# Oryza sativa Fructose-bisphosphate aldolase 3, cytoplasmic (FBA3)

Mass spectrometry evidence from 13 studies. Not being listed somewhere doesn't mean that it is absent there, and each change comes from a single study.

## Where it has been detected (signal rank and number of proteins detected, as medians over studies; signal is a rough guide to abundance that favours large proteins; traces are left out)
  leaf (Oryza sativa with Magnaporthe oryzae): #1 of 2300 (1 study)
  cultured cells: #3 of 1900 (1 study)
  seed: #15 of 6000 (1 study)
  seedling: #14 of 4200 (1 study)
  shoot: #64 of 4300 (1 study)
  leaf: #72 of 4500 (8 studies, middle half 34 to 260)
  shoot (Oryza sativa with Rhizoctonia solani): #71 of 4300 (1 study)
  anther: #160 of 1700 (1 study)
  leaf (Oryza sativa with Schizotetranychus oryzae): #100 of 510 (1 study)

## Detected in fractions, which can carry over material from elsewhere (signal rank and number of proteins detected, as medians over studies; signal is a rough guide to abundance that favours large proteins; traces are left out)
  mature grain, starch granules: #36 of 1200 (1 study)
  shoot, extracellular vesicles: #180 of 3900 (1 study)
  shoot, extracellular vesicles (Oryza sativa with Rhizoctonia solani): #280 of 3300 (1 study)